== Oryctolagus cuniculus G1TFL3 GTP-binding nuclear protein Ran ==

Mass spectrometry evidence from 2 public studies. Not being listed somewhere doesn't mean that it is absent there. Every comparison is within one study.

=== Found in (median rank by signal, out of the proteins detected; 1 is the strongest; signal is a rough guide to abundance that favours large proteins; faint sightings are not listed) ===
liver (Oryctolagus cuniculus with Rabbit haemorrhagic disease virus) — no. 400 of 1200 (1 study)
liver — no. 490 of 1100 (1 study)
heart left ventricle — no. 1500 of 4300 (1 study)